Polar metabolites in fasting plasma of SPIROMICS participants without COPD (positive-ion reversed-phase panel)

SPIROMICS is a multicentre US cohort of adults aged 40 to 80 with at least 20 pack-years of cigarette smoking, plus a smaller group of never smokers. Fasting blood was drawn into protease-inhibitor plasma tubes, and participants here had no COPD by spirometry. Plasma was extracted with methanol and profiled on an untargeted platform, here by reversed-phase chromatography with positive-ion electrospray, which favours amino acids, carnitines and other basic polar compounds.

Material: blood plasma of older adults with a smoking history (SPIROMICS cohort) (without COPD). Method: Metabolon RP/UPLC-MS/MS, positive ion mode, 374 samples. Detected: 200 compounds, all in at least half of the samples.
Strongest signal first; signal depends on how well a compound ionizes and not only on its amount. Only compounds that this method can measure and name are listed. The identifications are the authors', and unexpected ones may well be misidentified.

Valine; Glutamine; Proline; Carnitine; Betaine; Creatinine; Leucine; Isoleucine; Lysine; Phenylalanine; Arginine; Alanine; CAR 2:0; Threonine; Methionine; Urea; Choline; Ornithine; Glutamic acid; Stachydrine; Pyroglutamine (tentative); Phosphate; Citrulline; N-Methylproline; 2-Aminobutyric acid; Asparagine; Serine; Glycine; Hydroxyproline; Cystine.
N6-Methyllysine; Pipecolic acid; Iminodiacetic acid; 5-Aminovaleric acid betaine; Deoxycarnitine; Trimethylamine N-oxide; Trigonelline; Taurine; Dimethylglycine; Cysteinylglycine disulfide (tentative); Caffeine: detected in 356 of 374; Glycerophosphocholine; N6,N6,N6-Trimethyllysine; CAR 3:0; N6,N6-Dimethyllysine: detected in 372 of 374; Tryptophan betaine; Sarcosine; 2-Piperidinone; CAR 4:0; N,N-Dimethylalanine; gamma-Glutamylglutamine; beta-Alanine: detected in 373 of 374; Nicotinic acid; Phenylacetylglutamine; N-Methylpipecolic acid; Homoarginine; 3-Aminoisobutyric acid: detected in 373 of 374; Fructosyllysine; Theobromine: detected in 367 of 374; Homostachydrine (tentative).
Thioproline; Prolylhydroxyproline; Methionine sulfoxide; Aspartic acid; S-Methylcysteine sulfoxide; Imidazolelactic acid; 1-Methyl-5-imidazoleacetic acid: detected in 370 of 374; Nicotinamide; CAR 5:0; Cysteine; 1-Methylnicotinamide; gamma-Glutamylglycine: detected in 372 of 374; CAR 4:0;OH; 1-Methyl-4-imidazoleacetic acid: detected in 373 of 374; Theophylline: detected in 353 of 374; gamma-Glutamyllysine; Cysteine-glutathione disulfide: detected in 359 of 374; CAR 5:0;DC; 1-Pyrroline-5-carboxylic acid; Ectoine: detected in 371 of 374; Betonicine: detected in 280 of 374; N-Acetylarginine; Dimethyl sulfone; Kynurenic acid; CAR 6:0; 1-Methyladenosine; 3-Hydroxystachydrine (tentative): detected in 196 of 374; 3-Amino-2-piperidone; 2-Aminoheptanoic acid; N-Acetylputrescine.
gamma-Glutamylleucine; Argininic acid (tentative); Cysteinylglycine disulfide: detected in 368 of 374; Phosphocholine; Methionine sulfone; 3-Hydroxyisovalerylcarnitine; Cotinine: detected in 205 of 374; 2-Pyrrolidinone: detected in 372 of 374; gamma-Glutamylthreonine: detected in 372 of 374; Phosphoethanolamine; 4-Guanidinobutanoic acid; Pyridoxal; 5-Hydroxylysine; Glycerophosphoethanolamine; Hydroxyasparagine; 2-Oxoarginine (tentative); Prolylglycine: detected in 367 of 374; S-Methylmethionine: detected in 370 of 374; Picolinic acid; Hydroxytrimethyllysine (tentative): detected in 366 of 374; 1-Ribosylimidazoleacetic acid (tentative); Leucylalanine: detected in 344 of 374; S-Allylcysteine: detected in 346 of 374; 7-Methylxanthine: detected in 356 of 374; Tiglylcarnitine; Cysteinylglycine: detected in 361 of 374; 3-Methoxytyrosine; 2-Hydroxyglutaric acid; Picolinoylglycine: detected in 359 of 374; Imidazoleacetic acid: detected in 313 of 374.
gamma-Glutamylcitrulline (tentative); N-Acetylneuraminic acid; 3-Methylglutarylcarnitine: detected in 370 of 374; gamma-Glutamylmethionine: detected in 372 of 374; Formiminoglutamic acid: detected in 373 of 374; Methylphosphate; N2-Acetyl-N6,N6-dimethyllysine: detected in 372 of 374; Imidazolepropionic acid; Succinylcarnitine: detected in 372 of 374; 5'-Methylthioadenosine: detected in 373 of 374; Dimethylguanidino valeric acid (tentative): detected in 318 of 374; Quinolinic acid; N1-Acetylspermidine; Phenylacetylcarnitine: detected in 372 of 374; CAR 6:0;DC; AMP; 1-Methylxanthine: detected in 330 of 374; gamma-Glutamylhistidine; alpha-Amino-epsilon-caprolactam: detected in 372 of 374; Nicotinic acid riboside: detected in 342 of 374; 2'-O-Methylcytidine: detected in 312 of 374; gamma-Carboxyglutamic acid: detected in 366 of 374; 3-Ureidopropionic acid: detected in 372 of 374; Cytosine: detected in 373 of 374; Levulinoylcarnitine: detected in 292 of 374; N-Acetylproline: detected in 339 of 374; gamma-Glutamylalanine: detected in 372 of 374; Serotonin: detected in 319 of 374; N2-Acetyl-N6-methyllysine: detected in 366 of 374; Adenine.
gamma-Glutamylglutamic acid: detected in 362 of 374; Cystathionine: detected in 355 of 374; CAR 6:0;OH: detected in 372 of 374; N2,N2-Dimethylguanosine; gamma-Glutamylisoleucine (tentative); 1-Methyluric acid: detected in 339 of 374; Alliin: detected in 305 of 374; Oxindole: detected in 366 of 374; beta-Guanidinopropionic acid: detected in 236 of 374; N-Acetyl-1-methylhistidine (tentative): detected in 359 of 374; Anthranilic acid: detected in 347 of 374; CAR 8:0;DC: detected in 301 of 374; N,N-Dimethyl-5-aminovaleric acid: detected in 328 of 374; Methyl indole-3-acetate: detected in 370 of 374; 1-Methylinosine: detected in 372 of 374; N-Acetylglutamic acid: detected in 363 of 374; Pimeloylcarnitine or 3-Methyladipoylcarnitine: detected in 327 of 374; Methylsuccinoylcarnitine: detected in 370 of 374; S-Carboxyethylcysteine: detected in 373 of 374; Glycerol 3-phosphate; 5-Methylthioribose: detected in 269 of 374; Lanthionine: detected in 343 of 374; Guanidinosuccinic acid: detected in 311 of 374; N-Acetylalliin: detected in 267 of 374; N-Acetylglucosamine or N-Acetylgalactosamine: detected in 336 of 374; 3-Methylcytidine: detected in 371 of 374; N-Acetylglucosaminylasparagine: detected in 368 of 374; Methylguanidine: detected in 300 of 374; 5-(Galactosylhydroxy)lysine: detected in 334 of 374; Indoleacetylcarnitine (tentative): detected in 332 of 374.
gamma-Glutamyl-2-aminobutyric acid: detected in 345 of 374; 2,3-Dihydroxypyridine: detected in 252 of 374; 4-Hydroxyphenylacetoylcarnitine: detected in 334 of 374; 3-Phosphoglyceric acid: detected in 353 of 374; 8-Methoxykynurenic acid: detected in 298 of 374; Carboxyethyl-GABA: detected in 366 of 374; 4-Hydroxyglutamic acid: detected in 332 of 374; N-Acetylasparagine: detected in 211 of 374; Phe-Ala: detected in 366 of 374; Cyclo(Gly-Pro): detected in 319 of 374; Leucylglycine: detected in 296 of 374; Phe-Gly: detected in 359 of 374; 3-Methylcrotonylglycine: detected in 225 of 374; Valylleucine: detected in 248 of 374; gamma-Glutamyltryptophan: detected in 279 of 374; Glycylleucine: detected in 326 of 374; Benzoylcarnitine (tentative): detected in 238 of 374; Spermidine: detected in 298 of 374; Hercynine (tentative): detected in 211 of 374; N-Acetylaspartylglutamic acid: detected in 213 of 374.

Free amino acids dominate the top, led by valine, glutamine and proline, alongside carnitine, betaine and creatinine, as expected for circulating plasma. Dietary and exposure markers also appear, including caffeine, theobromine, stachydrine and the nicotine metabolite cotinine.